**Proteins of myelin purified from human brain white matter of donors without multiple sclerosis (1 to 455 of 4557)**

Myelin was purified by sucrose density-gradient centrifugation from normal-appearing white matter of brain-bank donors without multiple sclerosis. The preparation was pooled from individual donor preparations and served as control material that was fed to cultured human macrophages. Myelin is the multilayered membrane that oligodendrocytes wrap around axons, rich in lipids and a small set of dedicated structural proteins.

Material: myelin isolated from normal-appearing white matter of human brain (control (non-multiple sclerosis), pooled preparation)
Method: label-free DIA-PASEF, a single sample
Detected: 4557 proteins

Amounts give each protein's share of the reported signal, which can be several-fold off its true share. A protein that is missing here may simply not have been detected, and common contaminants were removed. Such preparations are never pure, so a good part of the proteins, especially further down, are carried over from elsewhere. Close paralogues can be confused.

CRYAB: 13000 ppm; CNP: 12000 ppm; PLLP: 12000 ppm; MOG: 12000 ppm; MBP: 11000 ppm; TUBB3: 10000 ppm; CD9: 8200 ppm; ATP1B1: 7100 ppm; RTN3: 6700 ppm; THY1: 6300 ppm; CKB: 6200 ppm; ATP1A1: 5400 ppm; ATP1A3: 5300 ppm; TUBB2A: 5200 ppm; TUBB4A: 4600 ppm; PEBP1: 4600 ppm; TUBA1C: 4600 ppm; NEFM: 4500 ppm; TUBA4A: 4500 ppm; GNAO1: 4400 ppm; GNB1: 4300 ppm; GAPDH: 4300 ppm; TUBA8: 4200 ppm; ENO1: 4200 ppm; ATL3: 4100 ppm.
SLC25A4: 4000 ppm; ATP5PB: 4000 ppm; ATP5F1B: 4000 ppm; YWHAE: 3900 ppm; SEPTIN7: 3900 ppm; HSPA5: 3800 ppm; ANXA6: 3800 ppm; FTH1: 3800 ppm; UBB/UBC: 3600 ppm; NEFL: 3600 ppm; ACTB: 3500 ppm; TUBB6: 3500 ppm; DPYSL2: 3500 ppm; CD81: 3400 ppm; SIRT2: 3400 ppm; GSN: 3300 ppm; ENPP6: 3300 ppm; MGST3: 3300 ppm; PLP1: 3300 ppm; CBR1: 3200 ppm; TUBB: 3200 ppm; COX7A2: 3000 ppm; PMP2: 3000 ppm; RHOG: 2900 ppm; CAMK2G: 2900 ppm.
CANX: 2800 ppm; SLC25A5: 2800 ppm; SLC25A3: 2700 ppm; ATP5F1A: 2700 ppm; PKM: 2700 ppm; RALA: 2500 ppm; UQCRC2: 2500 ppm; PGAM1: 2500 ppm; IMPDH2: 2500 ppm; VDAC1: 2500 ppm; S100B: 2400 ppm; HNRNPA2B1: 2400 ppm; MDH2: 2400 ppm; SEPTIN8: 2400 ppm; ATP5MF: 2300 ppm; PADI2: 2300 ppm; CNTN1: 2300 ppm; DNM1: 2200 ppm; CADM3: 2200 ppm; MAG: 2200 ppm; GNB2: 2200 ppm; SLC44A1: 2200 ppm; RDX: 2200 ppm; CAMK2A: 2100 ppm; HSPA12A: 2100 ppm.
NEFH: 2100 ppm; RTN4: 2000 ppm; FTL: 2000 ppm; SEPTIN4: 2000 ppm; ACTBL2: 2000 ppm; BASP1: 1900 ppm; CLTC: 1900 ppm; TKT: 1900 ppm; GNAI2: 1900 ppm; EPB41L2: 1800 ppm; PGK1: 1800 ppm; CNDP2: 1800 ppm; EEF1A1/EEF1A1P5: 1800 ppm; NDUFB9: 1800 ppm; HK1: 1800 ppm; PHB2: 1800 ppm; ATP5F1C: 1700 ppm; BIN1: 1700 ppm; HSP90AA1: 1700 ppm; COX6C: 1700 ppm; MT-CO3: 1700 ppm; UQCRFS1: 1700 ppm; CFL1: 1700 ppm; ALDOA: 1700 ppm; ATP5MK: 1700 ppm.
MOBP: 1600 ppm; NFASC: 1600 ppm; H3-7: 1600 ppm; NSF: 1600 ppm; CKMT1A: 1600 ppm; EEF1A2: 1600 ppm; GDI2: 1500 ppm; PRDX2: 1500 ppm; YWHAZ: 1500 ppm; NME2: 1500 ppm; GPM6B: 1500 ppm; SEPTIN2: 1500 ppm; TTLL7: 1500 ppm; GPI: 1500 ppm; GOT2: 1400 ppm; KCNAB2: 1400 ppm; ATP5PD: 1400 ppm; ADAM23: 1400 ppm; DNAJC5: 1400 ppm; RTN1: 1400 ppm; YWHAG: 1400 ppm; HSPA2: 1400 ppm; NDUFA9: 1400 ppm; H2BC26: 1400 ppm; ANXA5: 1400 ppm.
VDAC3: 1400 ppm; NDUFV2: 1400 ppm; FXYD7: 1400 ppm; NDUFS1: 1300 ppm; GNAQ: 1300 ppm; RAB10: 1300 ppm; PFN1: 1300 ppm; CISD1: 1300 ppm; LAMP2: 1300 ppm; MAP1B: 1300 ppm; RAB14: 1300 ppm; SLC25A6: 1300 ppm; GNAS: 1300 ppm; HBD: 1300 ppm; CEND1: 1300 ppm; MYADM: 1300 ppm; PIP4K2A: 1200 ppm; CYC1: 1200 ppm; GJA1: 1200 ppm; VDAC2: 1200 ppm; PRDX6: 1200 ppm; GLTP: 1200 ppm; CSRP1: 1200 ppm; LLGL1: 1200 ppm; QDPR: 1200 ppm.
TPI1: 1200 ppm; SIRPA: 1200 ppm; CNTNAP1: 1200 ppm; RAC1: 1200 ppm; GFAP: 1200 ppm; HSPA8: 1200 ppm; HSPD1: 1200 ppm; ABAT: 1200 ppm; MYO1D: 1200 ppm; GDI1: 1200 ppm; CFL2: 1200 ppm; IGSF8: 1200 ppm; ENDOD1: 1200 ppm; NME1: 1200 ppm; ARHGEF7: 1100 ppm; GNA13: 1100 ppm; LDHB: 1100 ppm; PICALM: 1100 ppm; DYNC1H1: 1100 ppm; VSNL1: 1100 ppm; SLC25A11: 1100 ppm; SPTBN1: 1100 ppm; KCTD12: 1100 ppm; UQCRC1: 1100 ppm; VAT1: 1100 ppm.
RHOB: 1100 ppm; INA: 1100 ppm; NCAM1: 1100 ppm; MT-CO2: 1100 ppm; ANLN: 1100 ppm; MDH1: 1100 ppm; PPP2CB: 1100 ppm; HNRNPA1: 1100 ppm; KCNA2: 1000 ppm; ACTN4: 1000 ppm; PRXL2A: 1000 ppm; SPTAN1: 1000 ppm; RAB2A: 1000 ppm; H4C1: 1000 ppm; UCHL1: 1000 ppm; TUFM: 1000 ppm; STXBP1: 1000 ppm; COMT: 1000 ppm; NAPG: 1000 ppm; PFKP: 1000 ppm; ARL8B: 990 ppm; IDH3A: 990 ppm; IMMT: 990 ppm; RHOA: 990 ppm; NDUFB4: 990 ppm.
NDUFS3: 980 ppm; ACTR1A: 980 ppm; VAMP2: 960 ppm; RUFY3: 950 ppm; SLC3A2: 940 ppm; PPIA: 940 ppm; PRNP: 930 ppm; SOD1: 930 ppm; IDH2: 930 ppm; STK39: 930 ppm; CLIC4: 910 ppm; GNA11: 910 ppm; JAM3: 900 ppm; PLEKHB1: 900 ppm; LGI3: 900 ppm; PGRMC1: 900 ppm; SNAP25: 890 ppm; NDUFA13: 890 ppm; PTGDS: 890 ppm; TUBB4B: 890 ppm; CLDN11: 880 ppm; H2AC4/H2AC11/H2AC7/…: 880 ppm; H3C1/H3-3A/H3-4/…: 880 ppm; HSP90AB1: 870 ppm; NDUFA5: 860 ppm.
ATP2B3: 860 ppm; STX1B: 850 ppm; TRNT1: 850 ppm; CADM4: 840 ppm; PRDX3: 830 ppm; GLS: 830 ppm; C1QBP: 830 ppm; CDC42BPA: 820 ppm; ATP5MG: 820 ppm; DLST: 820 ppm; SEPTIN9: 820 ppm; PRKAR1A: 820 ppm; ARL6IP5: 810 ppm; DLD: 810 ppm; CYB5R3: 800 ppm; EIF3D: 800 ppm; COX7B: 790 ppm; MYO5A: 790 ppm; ANKRD13A: 790 ppm; CDC42: 790 ppm; PRDX1: 790 ppm; ATG2B: 780 ppm; FASN: 770 ppm; AQP1: 770 ppm; SLC2A3: 760 ppm.
H1-4: 760 ppm; ADAM22: 760 ppm; LDHA: 760 ppm; SUCLA2: 750 ppm; NNT: 750 ppm; SOD2: 750 ppm; GID8: 750 ppm; ATP6V1B2: 740 ppm; TECR: 740 ppm; OPALIN: 730 ppm; PHB1: 730 ppm; NDUFS2: 730 ppm; NDUFV1: 730 ppm; PDHB: 730 ppm; AKT3: 730 ppm; COX4I1: 720 ppm; YWHAQ: 720 ppm; ATP5PO: 720 ppm; SLC25A12: 720 ppm; GSTO1: 720 ppm; NSFL1C: 720 ppm; ENO2: 710 ppm; YWHAB: 710 ppm; CA2: 710 ppm; DSTN: 700 ppm.
ARL6IP1: 700 ppm; MPZ: 700 ppm; H2AC21: 700 ppm; VPS28: 700 ppm; MT-ND2: 690 ppm; EPB41L3: 690 ppm; ATP6V0D1: 680 ppm; ATP8A1: 680 ppm; GLUD1: 680 ppm; CD47: 680 ppm; ACO2: 680 ppm; CS: 670 ppm; PRKAA1: 670 ppm; NDUFA10: 670 ppm; RAB5B: 670 ppm; CAMK2B: 660 ppm; NRBP2: 660 ppm; NDUFC2: 650 ppm; MAP6: 650 ppm; TRAP1: 650 ppm; GOLGA7: 650 ppm; INF2: 650 ppm; NRAS: 650 ppm; GPD1L: 640 ppm; DNM2: 640 ppm.
NBEA: 630 ppm; ATP2B4: 630 ppm; TSPAN8: 630 ppm; PPP2R1A: 630 ppm; EPHX1: 620 ppm; RAB1A: 620 ppm; DLAT: 620 ppm; VAPA: 620 ppm; TFCP2: 620 ppm; GATD3: 610 ppm; FYN: 610 ppm; PIKFYVE: 610 ppm; ARL8A: 610 ppm; CADM2: 610 ppm; ALDOC: 610 ppm; TMEM43: 610 ppm; PPIAL4H: 610 ppm; CAPN2: 600 ppm; ETFA: 600 ppm; TTC5: 600 ppm; HBB: 600 ppm; HSP90B1: 590 ppm; NDUFB10: 590 ppm; PPP1CB: 590 ppm; PDIA3: 590 ppm.
SYPL1: 590 ppm; NAP1L1: 590 ppm; MT-ND5: 580 ppm; SPTBN4: 580 ppm; NDUFA11: 580 ppm; NDUFB6: 580 ppm; HSPA1A/HSPA1B: 580 ppm; ABHD6: 580 ppm; MVP: 580 ppm; NDUFA12: 580 ppm; MAPRE2: 570 ppm; HSPB1: 570 ppm; PFKM: 570 ppm; DDAH1: 570 ppm; LANCL1: 570 ppm; MT-ND4: 560 ppm; ABCA2: 560 ppm; CALR: 560 ppm; PEA15: 560 ppm; PYGB: 560 ppm; BCAS1: 560 ppm; GLIPR2: 560 ppm; HDAC11: 560 ppm; HEBP1: 550 ppm; PRKCB: 550 ppm.
NCALD: 550 ppm; CTSD: 550 ppm; DTYMK: 550 ppm; AQP4: 550 ppm; LSAMP: 550 ppm; TPPP: 540 ppm; ATP2B2: 540 ppm; NCKIPSD: 530 ppm; CLDND1: 530 ppm; PFKL: 530 ppm; GSTP1: 530 ppm; CISD2: 530 ppm; PAFAH1B2: 530 ppm; ENO3: 530 ppm; MBOAT2: 530 ppm; NDUFB11: 530 ppm; RAP1A: 530 ppm; DNM3: 530 ppm; STX1A: 530 ppm; DAAM2: 520 ppm; REEP5: 520 ppm; PHGDH: 520 ppm; ARPC2: 520 ppm; NDUFB3: 520 ppm; STMN1: 510 ppm.
APOD: 510 ppm; AP2S1: 510 ppm; CYCS: 510 ppm; HSPA9: 510 ppm; PLCL1: 510 ppm; FMNL2: 510 ppm; SLC12A2: 510 ppm; UBA1: 510 ppm; MAOB: 510 ppm; ALDH6A1: 510 ppm; RAB7A: 500 ppm; ACOT7: 500 ppm; FSCN1: 500 ppm; EPB41L1: 500 ppm; MPDU1: 500 ppm; NCKAP1: 500 ppm; NAP1L4: 500 ppm; CCT6A: 490 ppm; CARNS1: 490 ppm; PIP4K2B: 490 ppm; HSD17B12: 490 ppm; SBDS: 490 ppm; RTN4IP1: 490 ppm; RP2: 490 ppm; SVIP: 490 ppm.
TMED10: 480 ppm; TMEM50A: 480 ppm; SUCLG1: 480 ppm; NAPB: 480 ppm; GOT1: 480 ppm; BSG: 480 ppm; ATP2A2: 470 ppm; HACD3: 470 ppm; FLOT2: 470 ppm; MYH14: 470 ppm; NDUFAB1: 470 ppm; SDHB: 470 ppm; CAPZA2: 460 ppm; ANK3: 460 ppm; ATP5F1D: 460 ppm; MTMR10: 460 ppm; MT-CO1: 460 ppm; HINT3: 460 ppm; TAX1BP3: 460 ppm; ARF3/ARF1: 460 ppm; GET3: 450 ppm; AHCY: 450 ppm; ATP6V1G2: 450 ppm; DPYSL5: 450 ppm; COX7A2L: 450 ppm.
AP2M1: 450 ppm; CPNE6: 440 ppm; AARS1: 440 ppm; CMTM5: 440 ppm; PACSIN3: 440 ppm; ADAM10: 440 ppm; PTPRD: 440 ppm; SNAP91: 430 ppm; SYN1: 430 ppm; FAM162A: 430 ppm; HBA1: 430 ppm; ELMO1: 430 ppm; CLASP2: 430 ppm; SLC7A8: 430 ppm; SHISA4: 430 ppm; KIF1A: 430 ppm; SEPTIN3: 430 ppm; HCN2: 420 ppm; KRAS: 420 ppm; ARF4: 420 ppm; RAB5A: 420 ppm; CEP170: 420 ppm; TRIM2: 420 ppm; DST: 420 ppm; AKAP12: 420 ppm.
NCAM2: 420 ppm; RAB11B: 410 ppm; ARF6: 410 ppm; NDUFA4: 410 ppm; CNTN2: 410 ppm.

Classic compact-myelin and oligodendrocyte proteins lead the list, including CNP, MOG, MBP, plasmolipin and CRYAB, along with SIRT2, ENPP6, myelin P2 protein and, further down, PLP1. Neuronal and axonal proteins such as TUBB3, neurofilaments and Na/K-ATPase subunits are also abundant, reflecting axolemma and other membranes that co-purify with myelin in gradient preparations, and mitochondrial proteins are present too.